== nagZ (Beta-hexosaminidase), Escherichia coli ==

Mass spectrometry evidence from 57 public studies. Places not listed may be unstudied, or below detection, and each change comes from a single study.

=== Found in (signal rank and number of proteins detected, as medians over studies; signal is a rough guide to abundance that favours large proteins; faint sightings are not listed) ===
- cultured cells (Escherichia coli with Escherichia virus T7) [#690 of 2700 (1 study)]
- cultured cells [#910 of 1900 (51 studies, middle half 720 to 1100)]
- biofilm [#1000 of 2400 (1 study)]
- cultured cells (Escherichia coli with Escherichia phage hildybeyeler) [#1100 of 2400 (1 study)]
- cultured cells (Escherichia coli with Piromyces finnis) [#970 of 1600 (1 study)]

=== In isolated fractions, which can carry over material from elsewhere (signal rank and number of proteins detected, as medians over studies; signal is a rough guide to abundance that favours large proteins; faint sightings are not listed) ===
- cultured cells, 50S ribosomal subunits [#88 of 560 (1 study)]
- cultured cells, soluble high molecular weight fraction [#510 of 1800 (1 study)]

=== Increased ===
- K4M* strain vs K4e parental strain — engineered formatotrophic Escherichia coli K4 strains — 3.5-fold (n=3)
- evolved K4Me1 vs K4e parental strain — engineered formatotrophic Escherichia coli K4 strains — 4.2-fold (n=3)
- evolved K4Me2 vs K4e parental strain — engineered formatotrophic Escherichia coli K4 strains — 3.9-fold (n=3)

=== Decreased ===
- fur deletion vs wild type, anaerobic growth — uropathogenic Escherichia coli CFT073 cells grown in MOPS glucose minimal medium — 1.9-fold (n=3)
- fur deletion vs wild type, anaerobic growth — Escherichia coli K-12 MG1655 cells grown in MOPS glucose minimal medium — 2.2-fold (n=3)
- fur deletion vs wild type, aerobic growth — Escherichia coli K-12 MG1655 cells grown in MOPS glucose minimal medium — 2.3-fold (n=3)
- 90 min outgrowth vs stationary phase (0 min) — Escherichia coli K-12 cells growing in LB — 2.3-fold (n=2)
- 2,2'-dipyridyl (iron chelation) vs no chelator, in tusA deletion — Escherichia coli BW25113 cells grown anaerobically in LB with nitrate — 1.5-fold (n=3)